PA1964 – Probable ATP-binding component of ABC transporter, Pseudomonas aeruginosa

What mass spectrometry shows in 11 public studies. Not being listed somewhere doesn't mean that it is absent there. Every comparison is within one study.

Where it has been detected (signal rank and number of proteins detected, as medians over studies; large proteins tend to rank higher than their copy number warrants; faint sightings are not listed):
  cultured cells (Pseudomonas aeruginosa with Pseudomonas phage phiKZ)  no. 630 of 3000 (2 studies, 460 to 800)
  cultured cells (Pseudomonas aeruginosa with Pseudomonas phage WCHPA-P1)  no. 670 of 3400 (1 study)
  cultured cells  no. 1200 of 3300 (7 studies, 460 to 2300)
  intracellular in epithelial cells (Pseudomonas aeruginosa with Homo sapiens)  no. 1600 of 4200 (1 study)

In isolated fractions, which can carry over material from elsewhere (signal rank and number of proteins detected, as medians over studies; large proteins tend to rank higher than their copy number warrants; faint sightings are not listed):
  cultured cells, soluble fraction  no. 520 of 2200 (1 study)
  cultured cells, extracellular vesicles  no. 520 of 1800 (1 study)